CG34439 Complex I-MWFE in Drosophila melanogaster

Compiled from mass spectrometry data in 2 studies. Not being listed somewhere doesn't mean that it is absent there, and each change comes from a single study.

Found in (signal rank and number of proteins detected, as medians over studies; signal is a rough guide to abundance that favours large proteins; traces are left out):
• whole body: no. 980 of 3100 (1 study)
• male accessory gland: no. 880 of 1600 (1 study)
• female reproductive tract: no. 920 of 1700 (1 study)